**HNRNPH2, Uncharacterized protein, Gallus gallus [Q6WNG8]**

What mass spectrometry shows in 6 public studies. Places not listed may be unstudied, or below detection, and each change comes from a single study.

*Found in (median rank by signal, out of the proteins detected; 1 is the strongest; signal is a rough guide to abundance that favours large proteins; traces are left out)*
- chondrogenic micromass culture | rank 110 of 5900 (1 study)
- midbrain | rank 120 of 5800 (1 study)
- bursa of Fabricius (Gallus gallus with Reticuloendotheliosis virus) | rank 210 of 5600 (1 study)
- skeletal muscle | rank 180 of 1000 (1 study)
- liver | rank 280 of 1200 (1 study)
- breast muscle | rank 480 of 1300 (1 study)

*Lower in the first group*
- chondrogenic micromass cultures from chicken embryonic limb bud chondroprogenitor cells; day 15 vs day 1 of chondrogenic culture: 1.7-fold (n=3)
- chondrogenic micromass cultures from chicken embryonic limb bud chondroprogenitor cells; day 6 vs day 1 of chondrogenic culture: 1.5-fold (n=3)

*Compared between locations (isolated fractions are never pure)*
- Gallus gallus embryo cells; migrasomes (collagen) vs cell body: 3.1-fold lower (n=3)
- Gallus gallus embryo cells; migrasomes (trypsin) vs cell body: 2.8-fold lower (n=2)